Rattus norvegicus Carmil3 Capping protein, Arp2/3 and myosin-I linker protein 3

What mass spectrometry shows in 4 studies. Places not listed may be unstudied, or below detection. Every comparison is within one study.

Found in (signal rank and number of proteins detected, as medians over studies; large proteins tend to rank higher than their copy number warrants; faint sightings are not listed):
• spinal cord | no. 2700 of 6000 (2 studies, 2400 to 3000)
• cortical neurons | no. 2800 of 4700 (1 study)
• cultured neuronal cells | no. 3500 of 6300 (1 study)